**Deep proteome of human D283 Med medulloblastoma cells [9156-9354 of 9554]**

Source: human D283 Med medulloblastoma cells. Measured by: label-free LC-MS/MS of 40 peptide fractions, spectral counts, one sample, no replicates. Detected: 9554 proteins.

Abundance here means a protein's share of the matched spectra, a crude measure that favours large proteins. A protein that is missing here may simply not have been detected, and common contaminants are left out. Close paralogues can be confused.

| rank | symbol | accession | protein name | amount (ppm) |
| --- | --- | --- | --- | --- |
| 9156 | GABRA3 | P34903 | Gamma-aminobutyric acid receptor subunit alpha-3 | 6.9 |
| 9157 | CACNB3 | P54284 | Voltage-dependent L-type calcium channel subunit beta-3 | 6.9 |
| 9158 | ENOX2 | Q16206 | Ecto-NOX disulfide-thiol exchanger 2 | 6.9 |
| 9159 | SSNA1 | O43805 | Microtubule nucleation factor SSNA1 | 6.9 |
| 9160 | GFOD2 | Q3B7J2 | Glucose-fructose oxidoreductase domain-containing protein 2 | 6.9 |
| 9161 | ZNF473 | Q8WTR7 | Zinc finger protein 473 | 6.9 |
| 9162 | DCUN1D4 | Q92564 | DCN1-like protein 4 | 6.9 |
| 9163 | CDC14C/CDC14B | A4D256 | Dual specificity protein phosphatase CDC14C | 6.9 |
| 9164 | TRIM38 | O00635 | E3 ubiquitin-protein ligase TRIM38 | 6.9 |
| 9165 | SLC16A3 | O15427 | Monocarboxylate transporter 4 | 6.9 |
| 9166 | SFTPD | P35247 | Pulmonary surfactant-associated protein D | 6.9 |
| 9167 | MARCKSL1 | P49006 | MARCKS-related protein | 6.9 |
| 9168 | NIPA2 | Q8N8Q9 | Magnesium transporter NIPA2 | 6.9 |
| 9169 | JAZF1 | Q86VZ6 | Juxtaposed with another zinc finger protein 1 | 6.9 |
| 9170 | BLOC1S2 | Q6QNY1 | Biogenesis of lysosome-related organelles complex 1 subunit 2 | 6.9 |
| 9171 | ZYG11A | Q6WRX3 | Protein zyg-11 homolog A | 6.9 |
| 9172 | LIAT1 | Q6ZQX7 | Protein LIAT1 | 6.9 |
| 9173 | RTL10 | Q7L3V2 | Protein Bop | 6.9 |
| 9174 | ATG4D | Q86TL0 | Cysteine protease ATG4D | 6.9 |
| 9175 | RPAIN | Q86UA6 | RPA-interacting protein | 6.9 |
| 9176 | FAM219A | Q8IW50 | Protein FAM219A | 6.9 |
| 9177 | FAAP20 | Q6NZ36 | Fanconi anemia core complex-associated protein 20 | 6.9 |
| 9178 | ETFBKMT | Q8IXQ9 | Electron transfer flavoprotein beta subunit lysine methyltransferase | 6.9 |
| 9179 | ZDHHC14 | Q8IZN3 | Palmitoyltransferase ZDHHC14 | 6.9 |
| 9180 | FSTL5 | Q8N475 | Follistatin-related protein 5 | 6.9 |
| 9181 | SVOP | Q8N4V2 | Synaptic vesicle 2-related protein | 6.9 |
| 9182 | ZNF713 | Q8N859 | Zinc finger protein 713 | 6.9 |
| 9183 | FAM241A | Q8N8J7 | Uncharacterized protein FAM241A | 6.9 |
| 9184 | MRPL54 | Q6P161 | Large ribosomal subunit protein mL54 | 6.9 |
| 9185 | RGMB | Q6NW40 | Repulsive guidance molecule B | 6.9 |
| 9186 | SLC11A2 | P49281 | Natural resistance-associated macrophage protein 2 | 6.9 |
| 9187 | KCNJ11 | Q14654 | ATP-sensitive inward rectifier potassium channel 11 | 6.9 |
| 9188 | KHK | P50053 | Ketohexokinase | 6.9 |
| 9189 | PRR5 | P85299 | Proline-rich protein 5 | 6.9 |
| 9190 | GSTM4 | Q03013 | Glutathione S-transferase Mu 4 | 6.9 |
| 9191 | MXD1 | Q05195 | Max dimerization protein 1 | 6.9 |
| 9192 | DMTN | Q08495 | Dematin | 6.9 |
| 9193 | TCF15 | Q12870 | Transcription factor 15 | 6.9 |
| 9194 | IGFBP7 | Q16270 | Insulin-like growth factor-binding protein 7 | 6.9 |
| 9195 | ETFRF1 | Q6IPR1 | Electron transfer flavoprotein regulatory factor 1 | 6.9 |
| 9196 | CAMK4 | Q16566 | Calcium/calmodulin-dependent protein kinase type IV | 6.9 |
| 9197 | STX1A | Q16623 | Syntaxin-1A | 6.9 |
| 9198 | ERFE | Q4G0M1 | Erythroferrone | 6.9 |
| 9199 | AKAP4 | Q5JQC9 | A-kinase anchor protein 4 | 6.9 |
| 9200 | HHAT | Q5VTY9 | Protein-cysteine N-palmitoyltransferase HHAT | 6.9 |
| 9201 | OLFML2A | Q68BL7 | Olfactomedin-like protein 2A | 6.9 |
| 9202 | PACRGL | Q8N7B6 | PACRG-like protein | 6.9 |
| 9203 | TGIF2 | Q9GZN2 | Homeobox protein TGIF2 | 6.9 |
| 9204 | RPGR | Q92834 | X-linked retinitis pigmentosa GTPase regulator | 6.9 |
| 9205 | PHF21B | Q96EK2 | PHD finger protein 21B | 6.9 |
| 9206 | ABCA5 | Q8WWZ7 | Cholesterol transporter ABCA5 | 6.9 |
| 9207 | PNISR | Q8TF01 | Arginine/serine-rich protein PNISR | 6.9 |
| 9208 | DYNC2LI1 | Q8TCX1 | Cytoplasmic dynein 2 light intermediate chain 1 | 6.9 |
| 9209 | CERK | Q8TCT0 | Ceramide kinase | 6.9 |
| 9210 | MEIOB | Q8N635 | Meiosis-specific with OB domain-containing protein | 6.9 |
| 9211 | ARHGEF39 | Q8N4T4 | Rho guanine nucleotide exchange factor 39 | 6.9 |
| 9212 | PHETA1 | Q8N4B1 | Sesquipedalian-1 | 6.9 |
| 9213 | CLIP4 | Q8N3C7 | CAP-Gly domain-containing linker protein 4 | 6.9 |
| 9214 | APCDD1 | Q8J025 | Protein APCDD1 | 6.9 |
| 9215 | DOLPP1 | Q86YN1 | Dolichyldiphosphatase 1 | 6.9 |
| 9216 | KCP | Q6ZWJ8 | Kielin/chordin-like protein | 6.9 |
| 9217 | CYHR1 | Q6ZMK1 | Cysteine and histidine-rich protein 1 | 6.9 |
| 9218 | SUSD1 | Q6UWL2 | Sushi domain-containing protein 1 | 6.9 |
| 9219 | PLPPR3 | Q6T4P5 | Phospholipid phosphatase-related protein type 3 | 6.9 |
| 9220 | ZNF449 | Q6P9G9 | Zinc finger protein 449 | 6.9 |
| 9221 | ZNF343 | Q6P1L6 | Zinc finger protein 343 | 6.9 |
| 9222 | SPOPL | Q6IQ16 | Speckle-type POZ protein-like | 6.9 |
| 9223 | TPGS2 | Q68CL5 | Tubulin polyglutamylase complex subunit 2 | 6.9 |
| 9224 | TMEM198 | Q66K66 | Transmembrane protein 198 | 6.9 |
| 9225 | N4BP2L1 | Q5TBK1 | NEDD4-binding protein 2-like 1 | 6.9 |
| 9226 | OTUD3 | Q5T2D3 | OTU domain-containing protein 3 | 6.9 |
| 9227 | RNFT1 | Q5M7Z0 | E3 ubiquitin-protein ligase RNFT1 | 6.9 |
| 9228 | MIIP | Q5JXC2 | Migration and invasion-inhibitory protein | 6.9 |
| 9229 | PROSER3 | Q2NL68 | Proline and serine-rich protein 3 | 6.9 |
| 9230 | CCDC142 | Q17RM4 | Coiled-coil domain-containing protein 142 | 6.9 |
| 9231 | HDAC11 | Q96DB2 | Histone deacetylase 11 | 6.9 |
| 9232 | PPP1R16A | Q96I34 | Protein phosphatase 1 regulatory subunit 16A | 6.9 |
| 9233 | APLP1 | P51693 | Amyloid beta precursor like protein 1 | 6.9 |
| 9234 | PPM1M | Q96MI6 | Protein phosphatase 1M | 6.9 |
| 9235 | ATP2A3 | Q93084 | Sarcoplasmic/endoplasmic reticulum calcium ATPase 3 | 6.9 |
| 9236 | DUSP10 | Q9Y6W6 | Dual specificity protein phosphatase 10 | 6.9 |
| 9237 | ZNF330 | Q9Y3S2 | Zinc finger protein 330 | 6.9 |
| 9238 | STARD10 | Q9Y365 | START domain-containing protein 10 | 6.9 |
| 9239 | TRIM35 | Q9UPQ4 | E3 ubiquitin-protein ligase TRIM35 | 6.9 |
| 9240 | KCNS2 | Q9ULS6 | Delayed-rectifier potassium channel regulatory subunit KCNS2 | 6.9 |
| 9241 | ADAM21 | Q9UKJ8 | Disintegrin and metalloproteinase domain-containing protein 21 | 6.9 |
| 9242 | GGA1 | Q9UJY5 | ADP-ribosylation factor-binding protein GGA1 | 6.9 |
| 9243 | EGFL7 | Q9UHF1 | Epidermal growth factor-like protein 7 | 6.9 |
| 9244 | NFKBIL1 | Q9UBC1 | NF-kappa-B inhibitor-like protein 1 | 6.9 |
| 9245 | SLC17A7 | Q9P2U7 | Vesicular glutamate transporter 1 | 6.9 |
| 9246 | SEMA5B | Q9P283 | Semaphorin-5B | 6.9 |
| 9247 | POPDC3 | Q9HBV1 | Popeye domain-containing protein 3 | 6.9 |
| 9248 | PPP1R3E | Q9H7J1 | Protein phosphatase 1 regulatory subunit 3E | 6.9 |
| 9249 | RNF167 | Q9H6Y7 | E3 ubiquitin-protein ligase RNF167 | 6.9 |
| 9250 | RPP21 | Q9H633 | Ribonuclease P protein subunit p21 | 6.9 |
| 9251 | ALDH8A1 | Q9H2A2 | 2-aminomuconic semialdehyde dehydrogenase | 6.9 |
| 9252 | MAGEH1 | Q9H213 | Melanoma-associated antigen H1 | 6.9 |
| 9253 | PAPPA2 | Q9BXP8 | Pappalysin-2 | 6.9 |
| 9254 | BTBD10 | Q9BSF8 | BTB/POZ domain-containing protein 10 | 6.9 |
| 9255 | FAM110A | Q9BQ89 | Protein FAM110A | 6.9 |
| 9256 | SMO | Q99835 | Protein smoothened | 6.9 |
| 9257 | CGRRF1 | Q99675 | Cell growth regulator with RING finger domain protein 1 | 6.9 |
| 9258 | S1PR3 | Q99500 | Sphingosine 1-phosphate receptor 3 | 6.9 |
| 9259 | AMDHD1 | Q96NU7 | Probable imidazolonepropionase | 6.9 |
| 9260 | DOC2A | Q14183 | Double C2-like domain-containing protein alpha | 6.9 |
| 9261 | VWA1 | Q6PCB0 | von Willebrand factor A domain-containing protein 1 | 6.9 |
| 9262 | CDC25A | P30304 | M-phase inducer phosphatase 1 | 6.9 |
| 9263 | ZNF92 | Q03936 | Zinc finger protein 92 | 6.9 |
| 9264 | ZNF480 | Q8WV37 | Zinc finger protein 480 | 6.9 |
| 9265 | LYSMD2 | Q8IV50 | LysM and putative peptidoglycan-binding domain-containing protein 2 | 6.9 |
| 9266 | ZXDA/ZXDB | P98168 | Zinc finger X-linked protein ZXDA | 6.9 |
| 9267 | DPP6 | P42658 | A-type potassium channel modulatory protein DPP6 | 6.9 |
| 9268 | THRA | P10827 | Thyroid hormone receptor alpha | 6.9 |
| 9269 | NOL4 | O94818 | Nucleolar protein 4 | 6.9 |
| 9270 | AMOT | Q4VCS5 | Angiomotin | 6.9 |
| 9271 | ZNF284 | Q2VY69 | Zinc finger protein 284 | 6.9 |
| 9272 | RPS6KA4 | O75676 | Ribosomal protein S6 kinase alpha-4 | 6.9 |
| 9273 | CRY1 | Q16526 | Cryptochrome-1 | 6.9 |
| 9274 | CPM | P14384 | Carboxypeptidase M | 6.9 |
| 9275 | NR2F1 | P10589 | COUP transcription factor 1 | 6.9 |
| 9276 | EEF1A2 | Q05639 | Elongation factor 1-alpha 2 | 6.9 |
| 9277 | KIF17 | Q9P2E2 | Kinesin-like protein KIF17 | 6.9 |
| 9278 | PARPBP | Q9NWS1 | PCNA-interacting partner | 6.9 |
| 9279 | BBS10 | Q8TAM1 | BBSome complex assembly protein BBS10 | 6.9 |
| 9280 | ZNF101 | Q8IZC7 | Zinc finger protein 101 | 6.9 |
| 9281 | SANBR | Q6NSI8 | SANT and BTB domain regulator of class switch recombination | 6.9 |
| 9282 | IFFO1 | Q0D2I5 | Non-homologous end joining factor IFFO1 | 6.9 |
| 9283 | ENTREP3 | P81408 | Protein ENTREP3 | 6.9 |
| 9284 | MTTP | P55157 | Microsomal triglyceride transfer protein large subunit | 6.9 |
| 9285 | HR | O43593 | Lysine-specific demethylase hairless | 6.9 |
| 9286 | SOCS6 | O14544 | Suppressor of cytokine signaling 6 | 6.9 |
| 9287 | UBAP1L | F5GYI3 | Ubiquitin-associated protein 1-like | 6.9 |
| 9288 | ZFP28 | Q8NHY6 | Zinc finger protein 28 homolog | 6.9 |
| 9289 | PDGFRA | P16234 | Platelet-derived growth factor receptor alpha | 6.9 |
| 9290 | SLC6A17 | Q9H1V8 | Sodium-dependent neutral amino acid transporter SLC6A17 | 6.9 |
| 9291 | CACNB1 | Q02641 | Voltage-dependent L-type calcium channel subunit beta-1 | 6.9 |
| 9292 | COL6A3 | P12111 | Collagen alpha-3(VI) chain | 6.9 |
| 9293 | SH3BP5 | O60239 | SH3 domain-binding protein 5 | 6.9 |
| 9294 | DENND2A | Q9ULE3 | DENN domain-containing protein 2A | 6.9 |
| 9295 | PSKH1 | P11801 | Serine/threonine-protein kinase H1 | 6.9 |
| 9296 | BCL2 | P10415 | Apoptosis regulator Bcl-2 | 6.9 |
| 9297 | MMP2 | P08253 | 72 kDa type IV collagenase | 6.9 |
| 9298 | MOCS2 | O96007 | Molybdopterin synthase catalytic subunit | 6.9 |
| 9299 | TSPAN13 | O95857 | Tetraspanin-13 | 6.9 |
| 9300 | PAPLN | O95428 | Papilin | 6.9 |
| 9301 | PLEKHA8P1/PLEKHA8 | O95397 | Putative protein PLEKHA9 | 6.9 |
| 9302 | SCGN | O76038 | Secretagogin | 6.9 |
| 9303 | TUSC2 | O75896 | Tumor suppressor candidate 2 | 6.9 |
| 9304 | GPR137B | O60478 | Integral membrane protein GPR137B | 6.9 |
| 9305 | DDN | O94850 | Dendrin | 6.9 |
| 9306 | GAS2 | O43903 | Growth arrest-specific protein 2 | 6.9 |
| 9307 | PLK4 | O00444 | Serine/threonine-protein kinase PLK4 | 6.9 |
| 9308 | LZTS1 | Q9Y250 | Leucine zipper putative tumor suppressor 1 | 6.9 |
| 9309 | FOXP2 | O15409 | Forkhead box protein P2 | 6.9 |
| 9310 | KRBA1 | A5PL33 | Protein KRBA1 | 6.9 |
| 9311 | HAS3 | O00219 | Hyaluronan synthase 3 | 6.9 |
| 9312 | NFKBIE | O00221 | NF-kappa-B inhibitor epsilon | 6.9 |
| 9313 | EME2 | A4GXA9 | Structure-specific endonuclease subunit EME2 | 6.9 |
| 9314 | ARHGAP33 | O14559 | Rho GTPase-activating protein 33 | 6.9 |
| 9315 | ITGB1BP1 | O14713 | Integrin beta-1-binding protein 1 | 6.9 |
| 9316 | MRAS | O14807 | Ras-related protein M-Ras | 6.9 |
| 9317 | IL27RA | Q6UWB1 | Interleukin-27 receptor subunit alpha | 5.2 |
| 9318 | PRXL2C | Q7RTV5 | Peroxiredoxin-like 2C | 5.2 |
| 9319 | OLIG3 | Q7RTU3 | Oligodendrocyte transcription factor 3 | 5.2 |
| 9320 | USP45 | Q70EL2 | Ubiquitin carboxyl-terminal hydrolase 45 | 5.2 |
| 9321 | USP49 | Q70CQ1 | Ubiquitin carboxyl-terminal hydrolase 49 | 5.2 |
| 9322 | SH2D5 | Q6ZV89 | SH2 domain-containing protein 5 | 5.2 |
| 9323 | CCDC171 | Q6TFL3 | Coiled-coil domain-containing protein 171 | 5.2 |
| 9324 | ATRAID | Q6UW56 | All-trans retinoic acid-induced differentiation factor | 5.2 |
| 9325 | CACNA2D4 | Q7Z3S7 | Voltage-dependent calcium channel subunit alpha-2/delta-4 | 5.2 |
| 9326 | PAOX | Q6QHF9 | Peroxisomal N(1)-acetyl-spermine/spermidine oxidase | 5.2 |
| 9327 | KLHDC10 | Q6PID8 | Kelch domain-containing protein 10 | 5.2 |
| 9328 | TTC33 | Q6PID6 | Tetratricopeptide repeat protein 33 | 5.2 |
| 9329 | BORA | Q6PGQ7 | Protein aurora borealis | 5.2 |
| 9330 | PRICKLE2 | Q7Z3G6 | Prickle-like protein 2 | 5.2 |
| 9331 | SLC25A45 | Q8N413 | Solute carrier family 25 member 45 | 5.2 |
| 9332 | MROH2B | Q7Z745 | Maestro heat-like repeat-containing protein family member 2B | 5.2 |
| 9333 | SMIM29 | Q86T20 | Small integral membrane protein 29 | 5.2 |
| 9334 | STIMATE | Q86TL2 | Store-operated calcium entry regulator STIMATE | 5.2 |
| 9335 | SHLD2 | Q86V20 | Shieldin complex subunit 2 | 5.2 |
| 9336 | ERICH1 | Q86X53 | Glutamate-rich protein 1 | 5.2 |
| 9337 | ZNF440 | Q8IYI8 | Zinc finger protein 440 | 5.2 |
| 9338 | ZDHHC23 | Q8IYP9 | Palmitoyltransferase ZDHHC23 | 5.2 |
| 9339 | NAGS | Q8N159 | N-acetylglutamate synthase, mitochondrial | 5.2 |
| 9340 | ZNF710/ZNF366 | Q8N1W2 | Zinc finger protein 710 | 5.2 |
| 9341 | UNC80 | Q8N2C7 | Protein unc-80 homolog | 5.2 |
| 9342 | SLC66A2 | Q8N2U9 | Solute carrier family 66 member 2 | 5.2 |
| 9343 | CDPF1 | Q6NVV7 | Cysteine-rich DPF motif domain-containing protein 1 | 5.2 |
| 9344 | TCP11L2 | Q8N4U5 | T-complex protein 11-like protein 2 | 5.2 |
| 9345 | C22orf39 | Q6P5X5 | Synaptic plasticity regulator PANTS | 5.2 |
| 9346 | CLDN12 | P56749 | Claudin-12 | 5.2 |
| 9347 | IQCE | Q6IPM2 | IQ domain-containing protein E | 5.2 |
| 9348 | COTL1 | Q14019 | Coactosin-like protein | 5.2 |
| 9349 | BTG1 | P62324 | Protein BTG1 | 5.2 |
| 9350 | ACBD7 | Q8N6N7 | Acyl-CoA-binding domain-containing protein 7 | 5.2 |
| 9351 | VSNL1 | P62760 | Visinin-like protein 1 | 5.2 |
| 9352 | IFI35 | P80217 | Interferon-induced 35 kDa protein | 5.2 |
| 9353 | CDC42EP1 | Q00587 | Cdc42 effector protein 1 | 5.2 |
| 9354 | APBA1 | Q02410 | Amyloid-beta A4 precursor protein-binding family A member 1 | 5.2 |